## Homo sapiens TARS3 – Threonine--tRNA ligase 2, cytoplasmic [A2RTX5]

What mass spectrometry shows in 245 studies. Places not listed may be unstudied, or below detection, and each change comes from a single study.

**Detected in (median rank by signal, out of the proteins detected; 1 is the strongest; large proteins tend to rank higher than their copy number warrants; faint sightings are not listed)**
• oral squamous cell carcinoma [#170 of 4600 (1 study)]
• trophectoderm-like cells [#430 of 8600 (1 study)]
• HT-29 cells [#700 of 9400 (2 studies, 440 to 950)]
• appendix [#420 of 2000 (1 study)]
• PANC-1 cells [#1200 of 7800 (3 studies, 950 to 3500)]
• lymphoma cell lines [#1400 of 9100 (1 study)]
• SEM cells [#1400 of 8100 (1 study)]
• ACH-3P cells [#820 of 2600 (1 study)]
• patient-derived tumoroids [#1500 of 6600 (1 study)]
• dentate gyrus [#1400 of 4900 (1 study)]
• 786-O cells [#800 of 1600 (1 study)]
• NCI-H1568 cells [#1700 of 7200 (1 study)]
• NCI-H292 cells [#1600 of 6000 (1 study)]
• substantia nigra [#1700 of 5200 (1 study)]
• sperm [#1700 of 5000 (3 studies, 1100 to 3400)]
• type 2 skeletal muscle fibers [#1100 of 1900 (1 study)]
• Caki-1 cells [#1200 of 2200 (1 study)]
• heart left ventricle [#2100 of 6800 (2 studies, 1800 to 2400)]
• white matter [#2200 of 6900 (1 study)]
• prefrontal cortex [#2500 of 8500 (1 study)]
• skeletal muscle [#1800 of 4200 (5 studies, 990 to 2900)]
• NCI-H929 cells [#2700 of 8500 (1 study)]
• B-ALL cells [#1300 of 1800 (1 study)]
• MV4-11 cells [#2700 of 8400 (2 studies, 840 to 4600)]
• temporal cortex [#2200 of 5300 (1 study)]
• blood platelets [#2000 of 4100 (1 study)]
• neural progenitor cells [#2700 of 7500 (2 studies, 1400 to 4000)]
• imBMEP-A cells [#1800 of 3500 (1 study)]
• retina [#2000 of 4100 (2 studies, 1400 to 2700)]
• brain microvascular endothelial cells [#2300 of 5300 (1 study)]
• skeletal muscle fibers [#1500 of 2200 (1 study)]
• MM.1S cells [#2600 of 6100 (4 studies, 940 to 3600)]
• CA1 region of hippocampus [#2400 of 5300 (1 study)]
• cerebral organoids [#2800 of 7200 (4 studies, 2200 to 4600)]
• hCMEC/D3 cells [#1900 of 3200 (1 study)]
• U2OS cells [#3000 of 7500 (6 studies, 730 to 4900)]
• iPSC-derived neuronal cells [#3000 of 7600 (1 study)]
• HEK293 cells [#3000 of 7100 (20 studies, middle half 2000 to 4300)]
• VL-17A cells [#2700 of 6100 (1 study)]
• articular chondrocytes [#3000 of 7200 (1 study)]
• soleus muscle [#2100 of 3600 (1 study)]
• right atrium [#2600 of 5200 (2 studies)]
• subcutaneous adipose tissue [#2500 of 4800 (2 studies, 2300 to 2700)]
• gingival fibroblasts (Homo sapiens with Human alphaherpesvirus 1) [#2600 of 5200 (1 study)]
• midbrain organoids [#2800 of 6300 (1 study)]
• medulla oblongata [#2000 of 2900 (1 study)]
• JJN-3 cells [#3400 of 8400 (1 study)]
• germinal vesicle oocytes [#2900 of 6000 (1 study)]
• left atrium [#2700 of 5300 (1 study)]
• cancer-associated fibroblasts [#3100 of 6700 (2 studies, 2100 to 4000)]
• pancreatic cancer cells [#2900 of 5900 (2 studies, 1300 to 4400)]
• left ventricle [#2900 of 6100 (2 studies, 2400 to 3400)]
• cerebral cortex [#2900 of 6100 (2 studies, 2500 to 3400)]
• iPSC-derived microglia [#2700 of 5000 (2 studies, 770 to 4500)]
• occipital cortex [#2300 of 3800 (1 study)]
• parietal cortex [#2300 of 3700 (1 study)]
• brainstem [#2400 of 4000 (1 study)]
• HaCaT cells [#3600 of 8400 (3 studies, 850 to 5800)]
• HepG2 cells [#3500 of 8000 (8 studies, middle half 2500 to 4700)]
• brain [#2900 of 5700 (2 studies, 2700 to 3100)]
• cardiac organoids [#3200 of 6600 (1 study)]
• peripheral blood mononuclear cells [#3100 of 6300 (1 study)]
• DLD-1 cells [#3700 of 8900 (3 studies, 1000 to 5500)]
• K562 cells [#3400 of 7700 (5 studies, 450 to 4000)]
• sensorimotor cortex [#2200 of 3200 (1 study)]
• D283 Med cells [#3900 of 9600 (1 study)]
• frontal cortex [#2600 of 4100 (3 studies, 2300 to 2600)]
• entorhinal cortex [#2800 of 4800 (1 study)]
• induced neurons [#3500 of 7600 (3 studies, 2800 to 4900)]
• cerebellum [#2500 of 3900 (1 study)]
• THP-1 macrophages (Homo sapiens with Vaccinia virus) [#3500 of 7200 (1 study)]
• THP-1 macrophages [#3400 of 7100 (1 study)]
• HFFF-TERT fibroblasts (Homo sapiens with human cytomegalovirus) [#3100 of 5800 (1 study)]
• hippocampus [#2900 of 5000 (2 studies)]
• induced pluripotent stem cells [#3700 of 8100 (3 studies, 2600 to 4900)]
• medulloblastoma [#3700 of 7700 (2 studies, 3000 to 4400)]
• adrenal gland [#3500 of 6900 (2 studies, 2900 to 4100)]
• MCF7 cells [#3700 of 7600 (6 studies, 2100 to 4800)]
• HFFF2 cells [#3500 of 6700 (1 study)]
• cortical organoids [#3000 of 4900 (2 studies, 2900 to 3100)]
• perirhinal cortex [#3000 of 4900 (1 study)]
• LGG275 astrocytoma cells [#3100 of 5300 (1 study)]
• pancreatic neuroendocrine neoplasm [#3600 of 7000 (1 study)]
• HEK293T cells [#3800 of 7600 (13 studies, middle half 2300 to 4600)]
• mobilized peripheral blood CD34+ cells [#4000 of 8300 (1 study)]
• HEK293A cells [#2900 of 4400 (1 study)]
• iPSC-derived dopaminergic neurons [#4100 of 8800 (1 study)]
• HFFF2 cells (Homo sapiens with Human betaherpesvirus 5) [#3600 of 6800 (1 study)]
• K029A cells [#3600 of 6600 (1 study)]
• myocardium [#3400 of 6000 (1 study)]
• A549 cells [#3900 of 7500 (7 studies, 790 to 4800)]
• anterior lens capsule [#3300 of 5500 (1 study)]
• Hs 578T cells [#3400 of 5500 (1 study)]
• leukemic stem/progenitor cells [#4100 of 7800 (1 study)]
• renal proximal tubular epithelial cells (Homo sapiens with BK polyomavirus) [#3700 of 6400 (1 study)]
• LNCaP cells [#3700 of 6500 (4 studies, 1900 to 4600)]
• KCNR cells [#4300 of 8700 (1 study)]
• Jurkat cells [#4000 of 7300 (4 studies, 910 to 4200)]
• renal proximal tubular epithelial cells [#3700 of 6400 (1 study)]
• MDA-MB-231 cells [#3400 of 5200 (2 studies, 3300 to 3500)]
• GAMG cells [#3800 of 6600 (1 study)]
• choroid plexus organoids [#3800 of 6300 (1 study)]
• CD34+ hematopoietic stem/progenitor cells [#4000 of 7000 (1 study)]
• HaCaT cells (Homo sapiens with Human alphaherpesvirus 1) [#3600 of 5800 (1 study)]
• fibroblasts (Homo sapiens with human cytomegalovirus) [#3900 of 6600 (1 study)]
• embryonic stem cells [#4600 of 9000 (3 studies, 3700 to 6100)]
• RCC4 cells [#3900 of 6300 (1 study)]
• medulloblastoma tumor [#4400 of 8300 (1 study)]
• VCaP cells [#4100 of 7100 (1 study)]
• pancreatic islets [#4100 of 6900 (1 study)]
• cultured adipocytes [#3800 of 6000 (1 study)]
• kidney [#4000 of 6400 (1 study)]
• HEK293 Flp-In cells [#4600 of 8400 (1 study)]
• SH-SY5Y cells [#4900 of 9400 (5 studies, 1000 to 6200)]
• Flp-In 293 cells [#4400 of 7700 (1 study)]
• MAST109 cells [#4700 of 8700 (1 study)]
• prostate cancer organoids [#4300 of 7100 (1 study)]
• naive T cells [#3800 of 5400 (1 study)]
• DU145 cells [#4000 of 6000 (1 study)]
• U937 cells [#4400 of 7300 (1 study)]
• GP2d cells [#4400 of 6700 (1 study)]
• kidney cortex [#4200 of 6200 (1 study)]
• kidney tubulointerstitium [#4400 of 6800 (1 study)]
• HAP1 cells [#4800 of 7900 (4 studies, 4300 to 6500)]
• Mast97 cells [#5100 of 8700 (1 study)]
• THP-1 cells [#4300 of 6200 (1 study)]
• Merkel cell carcinoma xenograft tumor (Homo sapiens with Mus musculus) [#5600 of 11000 (1 study)]
• HCT116 cells [#5100 of 8700 (2 studies, 4000 to 6200)]
• Flp-In T-REx 293 cells [#5000 of 8300 (1 study)]
• prostate cancer cells [#5100 of 8400 (2 studies, 3800 to 6400)]
• exocrine pancreas [#4600 of 6700 (1 study)]
• LP-1 cells [#5100 of 8100 (1 study)]
• thoracic aorta [#4700 of 6800 (1 study)]
• OPM-2 cells [#5200 of 8100 (1 study)]
• A-498 cells [#4900 of 7400 (1 study)]
• COR-L24 cells [#5300 of 8500 (1 study)]
• BE(2)-C cells [#5000 of 7400 (1 study)]
• iPSC-derived cardiomyocytes [#5400 of 8600 (2 studies, 3400 to 7400)]
• KBM-7 cells [#5100 of 7500 (1 study)]
• fibroblasts (Homo sapiens with Murine respirovirus) [#5100 of 7300 (1 study)]
• fibroblasts [#5100 of 7300 (1 study)]
• LS1034 cells [#5300 of 7900 (1 study)]
• T-ALL cells [#5200 of 7500 (1 study)]
• iPSC-derived neural cells [#5500 of 8300 (1 study)]
• TT cells [#5500 of 8100 (1 study)]
• MEL202 R625G-DEG cells [#5400 of 7900 (1 study)]
• PSN1 cells [#5800 of 8900 (1 study)]
• lentoid bodies [#5800 of 8700 (1 study)]
• embryoid bodies [#5900 of 9000 (1 study)]
• T-REx-293 cells [#5900 of 8900 (1 study)]
• foreskin fibroblasts [#6200 of 9000 (1 study)]
• NCI-H660 cells [#6400 of 9500 (1 study)]
• LS180 cells [#7000 of 11000 (1 study)]
• SK-MEL-28 cells [#7000 of 11000 (1 study)]

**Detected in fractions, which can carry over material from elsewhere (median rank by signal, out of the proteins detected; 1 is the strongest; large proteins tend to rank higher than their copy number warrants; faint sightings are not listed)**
• Man-13 embryonic stem cells, culture medium [#430 of 2300 (1 study)]
• LS1034 cells, culture medium [#1500 of 5700 (1 study)]

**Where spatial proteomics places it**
• cytosol [U2OS cells, HEK293 cells]
• proteasome [A549 cells]

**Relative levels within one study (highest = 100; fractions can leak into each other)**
• MCF7 cells 100, HCC1569 cells 97, SK-BR-3 cells 87, HCC70 cells 59, down to BT-549 cells 37
• MCF7 cells 100, CAL-51 cells 83, MDA-MB-157 cells 70, HCC1419 cells 67, down to SUM149PT cells 28
• HCC2157 cells 100, MDA-MB-453 cells 56, SUM185PE cells 50, HCC1599 cells 50, down to BT-549 cells 36
• Kasumi-10 cells 100, NALM-16 cells 78, COG-LL-402h cells 67, TALL-104 cells 64, down to NALL-1 cells 16
• HEK293T cells 100, U2OS cells 74, HCT116 cells 50, RPE1 cells 30
• SNU-182 cells 100, Hep3B cells 91, SNU-387 cells 73, PLC/PRF/5 cells 72, down to HLE cells 40
• PH5CM-LTb1 cells 100, PH5CH-LTm cells 91, SNU-182 cells 69, Hep3B cells 63, down to HLE cells 28
• fractions of neural stem cells: cytosol 100, whole 91, nucleus 33

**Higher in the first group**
• human cerebral organoids derived from stem cells | day 25 vs day 0 of differentiation | 1.8x (n=4)
• human cerebral organoids derived from stem cells | day 43 vs day 0 of differentiation | 2.3x (n=4)
• human cerebral organoids derived from stem cells | day 70 vs day 0 of differentiation | 2.8x (n=4)
• human cerebral organoids derived from stem cells | day 120 vs day 0 of differentiation | 2.9x (n=4)
• 10-week cortical organoids differentiated from human induced pluripotent stem cells vs human induced pluripotent stem cells (UCLiOO017-A-1 line) | cortical organoids (IDMA medium) vs undifferentiated iPSCs | 2.5x (n=3)
• human neural stem cells differentiated in culture for 14 days vs human neural stem cells in culture | 14 days of differentiation (PBS) vs undifferentiated | 1.6x (n=3)
• H9 human embryonic stem cells differentiating into induced neurons by NGN2 induction | day 4 vs day 0 of neuronal differentiation | 1.4x (n=2)
• H9 human embryonic stem cells differentiating into induced neurons by NGN2 induction | day 6 vs day 0 of neuronal differentiation | 1.5x (n=2)
• H9 human embryonic stem cells differentiating into induced neurons by NGN2 induction | day 8 vs day 0 of neuronal differentiation | 1.6x (n=2)
• H9 human embryonic stem cells differentiating into induced neurons by NGN2 induction | day 10 vs day 0 of neuronal differentiation | 1.7x (n=2)
• H9 human embryonic stem cells differentiating into induced neurons by NGN2 induction | day 12 vs day 0 of neuronal differentiation | 1.8x (n=2)
• human iPSC-derived cells carrying doxycycline-inducible NGN2, cultured feeder-free | day 7 of neuronal induction vs undifferentiated iPSCs | 2.1x (n=3)
• human iPSC-derived cells carrying doxycycline-inducible NGN2, cultured feeder-free | day 14 of neuronal induction vs undifferentiated iPSCs | 2x (n=3)
• human iPSC-derived cardiomyocytes | day 60 vs day 5 of maturation, cTnC D65A mutant | 2.5x (n=3)
• human KOLF2.1J iPSCs differentiated into neurons in culture | day 3 of neuronal differentiation vs undifferentiated iPSCs | 2.5x (n=5)
• human KOLF2.1J iPSCs differentiated into neurons in culture | day 7 of neuronal differentiation vs undifferentiated iPSCs | 1.7x (n=5)
• human KOLF2.1J iPSCs differentiated into neurons in culture | day 21 of neuronal differentiation vs undifferentiated iPSCs | 1.7x (n=5)
• human KOLF2.1J iPSCs differentiated into neurons in culture | day 28 of neuronal differentiation vs undifferentiated iPSCs | 2.1x (n=5)
• immortalized human KM155C25 skeletal muscle satellite cells | differentiation day 2 (48 h) vs proliferating myoblasts (day -1) | 1.8x (n=3)
• immortalized human KM155C25 skeletal muscle satellite cells | differentiation day 3 (72 h) vs proliferating myoblasts (day -1) | 2.5x (n=3)
• immortalized human KM155C25 skeletal muscle satellite cells | differentiation day 4 (96 h) vs proliferating myoblasts (day -1) | 3x (n=3)
• human LNCaP prostate cancer cells vs human RWPE-1 benign prostate epithelial cells | LNCaP prostate cancer cells vs benign RWPE-1 cells, both in MEM | 1.5x (n=3)
• human LX2 hepatic stellate cells | TGFb vs serum-free medium alone | 1.8x (n=3)
• human MCF7 breast cancer cells | STARD7 shRNA knockdown vs control shRNA | 1.7x (n=3)
• WHO grade I meningioma tumour tissue from patients | formalin-fixed paraffin-embedded vs fresh frozen preservation | 1.6x (n=8)
• human MM1.S multiple myeloma cells | dexamethasone vs solvent control | 1.8x (n=4)
• human MM1.S multiple myeloma cells | dexamethasone plus spironolactone 10 µM vs solvent control | 1.6x (n=4)
• primary human myotubes differentiated in culture from skeletal muscle myoblasts in serum-free medium | IGF1 supplementation vs none, day 9 of differentiation | 2.1x (n=4)
• human PaTu-8902 pancreatic cancer cells | 5 uM brequinar (7 days) vs DMSO | 1.4x (n=3)
• human ReNcell neural stem cells differentiated into neurons | day 3 vs day 0 of neuronal induction, 2D culture | 1.4x (n=2)
• human ReNcell neural stem cells differentiated into neurons | day 8 vs day 0 of neuronal induction, 2D culture | 1.8x (n=2)
• human ReNcell neural stem cells differentiated into neurons | day 18 vs day 0 of neuronal induction, 2D culture | 1.9x (n=2)
• human ReNcell neural stem cells differentiated into neurons | day 3 vs day 0 of neuronal induction, 3D culture | 1.5x (n=2); this study has 2 more such comparisons

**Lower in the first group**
• primary B cells isolated from human peripheral blood and cultured | EBV infection (14 days) vs uninfected | 1.5x (n=3)
• primary chronic lymphocytic leukemia B cells from peripheral blood of patients, cultured ex vivo | 96 h after BCR stimulation vs before stimulation | 1.7x (n=6)
• human gingival fibroblasts cultured in vitro | HSV-1 infection 48 h vs 0 h | 1.5x (n=3)
• human HEK293T cells | NDUFB10 knockout vs wild type | 1.5x (n=3)
• human HEK293T cells | NDUFS2 knockout vs wild type | 2.1x (n=3)
• proliferative early-passage human IMR90 lung fibroblasts | DMAG-17 (3 days) vs untreated | 1.8x (n=3)
• human Ff-I01 iPSCs differentiated into hepatocyte-like cells in 2D culture | day 21 of differentiation vs day 0 iPSCs | 2.5x (n=3)
• human K029A melanoma cells | chronic BRAF-inhibitor resistant vs parental, both DMSO-treated | 3.3x (n=3)
• human MCF7 breast cancer cells | tamoxifen-resistant (TAMR) vs parental, both serum-starved and unstimulated | 1.6x (n=3)
• human PANC-1 pancreatic carcinoma cells | vvDD-IL2 vaccinia virus infection vs mock | 1.5x (n=4)
• human PaTu-8902 pancreatic cancer cells | 5 uM brequinar (24 h) vs DMSO | 1.5x (n=3)
• human SH-SY5Y neuroblastoma cells | differentiation for 10 days vs undifferentiated, wild type | 2.3x (n=3)
• human SW620 colorectal adenocarcinoma cells vs human SW480 colorectal adenocarcinoma cells | SW620 vs SW480 cells | 1.6x (n=3)
• human UM-Chor1 chordoma cells expressing Cas9 | TBXT-inhibiting DARPin D4 vs control DARPin E3_5, both with IGFBP3 knockout | 1.5x (n=3)

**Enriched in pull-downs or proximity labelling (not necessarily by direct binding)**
• streptavidin pull-downs of biotinylated proteins from human cells with doxycycline-inducible TurboID fusions | RAF1 catalytic domain-TurboID vs GFP-TurboID, both serum starved for 20 h | 6.2x (n=3)
• anti-ITM2B immunoprecipitates from post-mortem human retina | mouse anti-ITM2B pull-down vs mouse IgG control | 13x (n=3, technical repeats)

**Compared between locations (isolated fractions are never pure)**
• Homo sapiens CD4+ T cells | nucleus vs cytosol, resting cells | 3.3x lower (n=3)
• Homo sapiens CD4+ T cells | membrane/organelle fraction vs cytosol, resting cells | 3x lower (n=3)
• cortical brain tissue of healthy adult humans | isolated cerebral vessels vs bulk cortical tissue | 2.4x lower (n=4)
• Homo sapiens HEK293F cells | nuclear fraction vs cytoplasmic fraction | quantified only in cytoplasm input (n=4)
• Homo sapiens | HLE cells vs PH5CH hepatocytes | 1.7x lower (n=3)
• Homo sapiens | MCF-7 vs HEK293 cells | 2.6x lower (n=3)
• human neural stem cells | nucleus vs whole cell input | 2.6x lower (n=4)
• human neural stem cells | nucleus vs cytosol | 3x lower (n=4)

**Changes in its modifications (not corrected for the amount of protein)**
• S453 phosphorylation (A2RTX5): human BL-2 Burkitt lymphoma cells | 30 min anti-IgM stimulation vs unstimulated, both with DMSO solvent | 2.5x higher (n=2)